**Gallus gallus ZNF622 – Zinc finger protein 622**

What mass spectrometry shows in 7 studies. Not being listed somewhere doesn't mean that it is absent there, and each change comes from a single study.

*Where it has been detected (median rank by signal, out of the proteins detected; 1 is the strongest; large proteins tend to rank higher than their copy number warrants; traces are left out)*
DT40 cells — #1300 of 5100 (2 studies)
midbrain — #2300 of 5800 (1 study)
bursa of Fabricius (Gallus gallus with Reticuloendotheliosis virus) — #3100 of 5600 (1 study)
chondrogenic micromass culture — #3600 of 5900 (1 study)
brain — #4100 of 6300 (1 study)

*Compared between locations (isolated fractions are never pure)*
migrasomes (collagen) vs cell body — Gallus gallus embryo cells — 1.5-fold lower (n=3)
migrasomes (trypsin) vs cell body — Gallus gallus embryo cells — 1.5-fold lower (n=2)